## U2surp (U2 snRNP-associated SURP motif-containing protein), Mus musculus (entries 1 to 196 of 393)

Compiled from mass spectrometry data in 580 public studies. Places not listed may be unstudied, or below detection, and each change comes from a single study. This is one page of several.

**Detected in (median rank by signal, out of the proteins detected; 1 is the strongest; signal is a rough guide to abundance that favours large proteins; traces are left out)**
• primary neurons; no. 220 of 9200 (1 study)
• spermatocytes; no. 320 of 7000 (1 study)
• E0771 cells; no. 330 of 6000 (1 study)
• lymph node T cells; no. 430 of 7000 (1 study)
• induced regulatory T cells; no. 330 of 3800 (1 study)
• cortical neurons (Mus musculus with West Nile virus); no. 390 of 4800 (1 study)
• kidney glomerulus; no. 530 of 8800 (1 study)
• N9 microglia; no. 490 of 6300 (1 study)
• colon epithelium (Mus musculus with Citrobacter rodentium); no. 510 of 6300 (1 study)
• leukemia stem cells; no. 530 of 6100 (2 studies, 490 to 580)
• head; no. 530 of 5800 (1 study)
• bone marrow inflammatory monocytes; no. 600 of 6700 (1 study)
• spermatogonia; no. 570 of 5900 (2 studies)
• embryo head; no. 650 of 7400 (1 study)
• tenocytes; no. 600 of 6200 (1 study)
• MH22a cells; no. 620 of 6300 (1 study)
• activated B cells; no. 700 of 7800 (2 studies, 550 to 850)
• LLC cells; no. 590 of 5500 (1 study)
• iKras PDAC cells; no. 590 of 5100 (1 study)
• embryo; no. 630 of 5700 (1 study)
• MEF cells; no. 620 of 5100 (1 study)
• neural progenitor cells; no. 600 of 4600 (2 studies, 280 to 930)
• T cells; no. 720 of 6100 (3 studies, 590 to 1000)
• NSC-34 cells; no. 740 of 6300 (1 study)
• forebrain excitatory neurons; no. 650 of 4700 (1 study)
• kidney medullary cells; no. 620 of 4200 (1 study)
• blood progenitor cells; no. 890 of 8300 (1 study)
• J774A.1 cells; no. 760 of 5900 (1 study)
• CLU177 cells; no. 640 of 4100 (1 study)
• posterior presomitic mesoderm; no. 860 of 7400 (1 study)
• lung adenocarcinoma cells; no. 740 of 5500 (1 study)
• somites; no. 880 of 7500 (1 study)
• B16-F10 cells; no. 870 of 7400 (1 study)
• anterior presomitic mesoderm; no. 890 of 7500 (1 study)
• spleen B cells; no. 790 of 5900 (2 studies, 650 to 930)
• embryonic stem cells; no. 740 of 5000 (25 studies, middle half 650 to 840)
• ovary; no. 870 of 6900 (2 studies, 820 to 920)
• Th2 cells; no. 900 of 7200 (2 studies, 670 to 1100)
• MIN6 cells; no. 800 of 5600 (2 studies, 720 to 880)
• B cells; no. 830 of 6000 (3 studies, 690 to 880)
• ML-1 cells; no. 900 of 7000 (1 study)
• gastruloids; no. 760 of 5000 (1 study)
• primary myoblasts; no. 790 of 5000 (2 studies, 580 to 1000)
• naive CD4+ T cells; no. 660 of 3500 (4 studies, 490 to 820)
• B16 cells; no. 850 of 5600 (1 study)
• CD4+ T cells; no. 930 of 6600 (8 studies, middle half 820 to 1300)
• intestinal organoids; no. 800 of 4600 (3 studies, 640 to 1500)
• cortical astrocytes; no. 960 of 6500 (1 study)
• round spermatids; no. 940 of 6100 (2 studies, 360 to 1500)
• cortical GFP-negative cells; no. 760 of 3900 (2 studies, 500 to 1000)
• muscle stem cells; no. 930 of 5900 (2 studies, 670 to 1200)
• bone marrow pro/pre-B cells; no. 780 of 4200 (1 study)
• LM3 cells; no. 930 of 5800 (1 study)
• fibroblasts; no. 980 of 6400 (2 studies, 950 to 1000)
• neocortex; no. 880 of 5100 (1 study)
• mIMCD-3 cells; no. 880 of 5100 (2 studies, 690 to 1100)
• bone marrow monocytes; no. 790 of 4100 (1 study)
• muscle satellite cells; no. 640 of 2700 (1 study)
• Ba/F3 cells; no. 870 of 4900 (3 studies, 630 to 1200)
• AML cells; no. 930 of 5600 (1 study)
• Neuro-2a cells; no. 910 of 5200 (2 studies, 640 to 1200)
• cortical neurons; no. 960 of 5800 (6 studies, 500 to 2400)
• cytotoxic T cells; no. 1100 of 6600 (5 studies, 1000 to 1300)
• spinal cord macrophages; no. 1200 of 8400 (1 study)
• Th17 cells; no. 900 of 4600 (2 studies, 530 to 1300)
• spinal cord neural stem cells; no. 980 of 5400 (1 study)
• CD8+ T cells; no. 1100 of 6500 (15 studies, middle half 830 to 1200)
• BMA3.1A7 cells; no. 1000 of 5500 (1 study)
• preMegE bone marrow progenitors; no. 870 of 4200 (1 study)
• RAW264.7 cells; no. 960 of 5100 (4 studies, 770 to 1300)
• activated splenocytes; no. 980 of 5000 (1 study)
• BV-2 cells; no. 1100 of 6200 (3 studies, 330 to 2100)
• neural stem cells; no. 880 of 4000 (3 studies, 870 to 1400)
• activated CD4+ T cells; no. 940 of 4600 (2 studies, 790 to 1100)
• testis; no. 1100 of 5900 (7 studies, 550 to 1900)
• forebrain; no. 1200 of 7600 (1 study)
• MutuDC cells; no. 1100 of 6400 (1 study)
• dentate gyrus granule cell layer; no. 870 of 3700 (1 study)
• NIH-3T3 cells; no. 990 of 4900 (7 studies, 430 to 2000)
• preCFU-E bone marrow progenitors; no. 960 of 4400 (1 study)
• spinal cord stem cell cultures; no. 1000 of 4900 (1 study)
• liver endothelial cells; no. 930 of 4100 (1 study)
• tendon; no. 880 of 3600 (1 study)
• immortalized bone marrow-derived macrophages; no. 1000 of 4800 (4 studies, 820 to 2300)
• CGR8 cells; no. 1100 of 6000 (1 study)
• small cell lung cancer cells; no. 1100 of 5700 (1 study)
• cancer-associated fibroblasts; no. 1100 of 5500 (1 study)
• forearm bone; no. 1200 of 6400 (1 study)
• calvaria; no. 1000 of 4600 (1 study)
• pelvis; no. 1200 of 6100 (1 study)
• pancreatic epithelial cells; no. 1100 of 5400 (1 study)
• inhibitory forebrain neurons; no. 960 of 3800 (1 study)
• dorsal root ganglion macrophages; no. 680 of 1900 (1 study)
• femur; no. 1300 of 6200 (1 study)
• skin fibroblasts; no. 1200 of 5400 (1 study)
• thymus; no. 1400 of 7900 (2 studies, 1300 to 1600)
• T-cell blasts; no. 1000 of 4100 (1 study)
• pluripotent stem cells; no. 1400 of 7000 (1 study)
• KP-1 cells; no. 1000 of 3600 (1 study)
• mammary tumor cells; no. 880 of 2800 (2 studies, 580 to 1200)
• lineage-negative bone marrow cells; no. 1100 of 4000 (1 study)
• lung tumor-derived cells; no. 710 of 1800 (1 study)
• neural retina; no. 1300 of 6200 (2 studies, 1100 to 1500)
• macrophages; no. 1200 of 5500 (2 studies, 940 to 1500)
• glomerular endothelial cells; no. 1100 of 4000 (1 study)
• hepatoma cells; no. 1600 of 8600 (1 study)
• mesangial cells; no. 1000 of 3500 (1 study)
• alveolar type 2 cells; no. 1100 of 3700 (1 study)
• embryonic cerebral cortex; no. 1400 of 6200 (2 studies, 940 to 1800)
• intestine; no. 1500 of 7600 (3 studies, 1300 to 2700)
• pre-B cells; no. 960 of 3000 (2 studies, 740 to 1200)
• subcutaneous adipose tissue; no. 1600 of 8700 (1 study)
• AML12 cells; no. 1100 of 4100 (3 studies, 880 to 1600)
• spleen; no. 1500 of 7000 (10 studies, middle half 1100 to 1600)
• osteoclasts; no. 1000 of 3400 (1 study)
• visceral adipose tissue; no. 1700 of 8700 (1 study)
• natural killer cells; no. 1200 of 4600 (2 studies, 1000 to 1400)
• naive CD8+ T cells; no. 1200 of 4700 (2 studies, 1100 to 1300)
• blastocyst; no. 1200 of 4300 (4 studies, 980 to 1400)
• lung tumor; no. 1300 of 5000 (2 studies, 660 to 1900)
• bone marrow; no. 1400 of 6200 (3 studies, 1100 to 1500)
• Y1 cells; no. 1100 of 3400 (1 study)
• microglia; no. 1400 of 6000 (9 studies, middle half 1100 to 1500)
• ileum; no. 1400 of 6100 (1 study)
• Hoxb8-FL cells; no. 960 of 2600 (1 study)
• stomach; no. 1600 of 7700 (3 studies, 1300 to 2500)
• spleen T cells; no. 1100 of 3300 (1 study)
• retina; no. 1300 of 4500 (10 studies, middle half 1000 to 1800)
• saliva; no. 1000 of 2700 (1 study)
• cortical cultures (Mus musculus with Human alphaherpesvirus 1); no. 1200 of 4100 (1 study)
• marginal zone B cells; no. 1400 of 4900 (1 study)
• splenic marginal zone B cells; no. 1400 of 4900 (1 study)
• oocytes; no. 1200 of 3700 (3 studies, 1000 to 1700)
• glomeruli; no. 1900 of 9700 (1 study)
• preosteoclasts; no. 1500 of 5600 (1 study)
• RAW264.7 cells (Mus musculus with Streptococcus suis); no. 1100 of 2800 (1 study)
• distal colon; no. 1600 of 6000 (1 study)
• muscle-tendon junction; no. 1200 of 3400 (1 study)
• tail tendon; no. 990 of 2300 (1 study)
• hematopoietic progenitor cells; no. 1700 of 6600 (1 study)
• IMG microglial cells; no. 1800 of 7700 (2 studies, 1700 to 1900)
• γδT17 cells; no. 1600 of 6100 (1 study)
• bone marrow-derived macrophages; no. 1500 of 5600 (10 studies, middle half 1500 to 1800)
• RIL-175 cells; no. 900 of 1900 (1 study)
• blood basophils; no. 1300 of 3700 (1 study)
• bEnd.3 cells; no. 1500 of 5300 (2 studies, 1400 to 1600)
• proximal colon; no. 1600 of 5900 (1 study)
• mast cells; no. 1700 of 6600 (1 study)
• colon epithelial cells; no. 1400 of 4700 (5 studies, 1100 to 1700)
• activated T cells; no. 1000 of 2300 (1 study)
• cortical cultures; no. 1400 of 4200 (1 study)
• bone marrow-derived dendritic cells (Mus musculus with Murine coronavirus); no. 1100 of 2600 (1 study)
• mini-oocytes; no. 1700 of 6000 (1 study)
• podocytes; no. 1600 of 5500 (2 studies, 1300 to 2000)
• neuroblastoma tumor; no. 2000 of 8200 (2 studies, 1100 to 2900)
• Pfa1 cells; no. 1400 of 4100 (1 study)
• cerebellum; no. 1700 of 5700 (8 studies, middle half 1400 to 1900)
• KPK cells; no. 1300 of 3700 (1 study)
• intestinal epithelial cells; no. 1900 of 7300 (1 study)
• cardiac outflow tract; no. 1800 of 6200 (1 study)
• embryonic fibroblasts; no. 1700 of 5500 (23 studies, middle half 1300 to 1800)
• Hoxb8 progenitor cells; no. 1500 of 4800 (1 study)
• lung fibroblasts; no. 1900 of 7100 (1 study)
• GT1-7 cells; no. 1500 of 4200 (1 study)
• lung; no. 1800 of 6000 (16 studies, middle half 1500 to 2300)
• Pfa1 embryonic fibroblasts; no. 1200 of 2800 (1 study)
• hepatocytes; no. 1900 of 6600 (3 studies, 1300 to 2100)
• alveolar macrophages; no. 1500 of 4000 (1 study)
• liver sinusoidal endothelial cells; no. 1900 of 6500 (1 study)
• Hepa 1-6 cells; no. 1900 of 6100 (2 studies, 1300 to 2500)
• brain endothelial cells; no. 1600 of 4300 (5 studies, 170 to 2700)
• skeletal muscle; no. 2000 of 6500 (3 studies, 1300 to 3200)
• bone marrow neutrophils; no. 1500 of 4000 (3 studies, 1000 to 1600)
• bone marrow-derived dendritic cells; no. 1300 of 2900 (2 studies, 1000 to 1600)
• reprogrammed hepatocytes; no. 1500 of 3800 (1 study)
• cerebral microvessels; no. 1200 of 2300 (1 study)
• brain; no. 1900 of 5900 (28 studies, middle half 1700 to 2600)
• cardiac endothelial cells; no. 1200 of 2100 (1 study)
• type II pneumocytes; no. 1000 of 1600 (1 study)
• EpH4 cells; no. 1100 of 1800 (1 study)
• pancreatic cancer cells; no. 2200 of 7100 (1 study)
• C2C12 cells; no. 2000 of 6100 (2 studies, 1900 to 2200)
• liver-recruited macrophages; no. 1800 of 4600 (1 study)
• NCU10K cells; no. 1600 of 3600 (1 study)
• nucleus pulposus; no. 1700 of 4300 (1 study)
• back skin; no. 1600 of 3600 (1 study)
• gastric epithelial cells; no. 1700 of 4400 (1 study)
• muscle; no. 1600 of 3500 (1 study)
• glomerulus; no. 1700 of 4200 (5 studies, 1100 to 4200)
• Paneth cells; no. 1800 of 4600 (1 study)
• hippocampal neurons; no. 2300 of 7300 (2 studies, 2100 to 2500)
• Paneth cells (Mus musculus with Salmonella enterica); no. 1900 of 4600 (1 study)
• splenic red pulp macrophages; no. 2200 of 6400 (1 study)
• small intestine epithelium; no. 1800 of 4200 (2 studies, 1400 to 2100)
• Hoxb8-derived macrophages; no. 2000 of 5100 (2 studies, 1800 to 2200)
• retinal progenitor cells; no. 1900 of 4700 (1 study)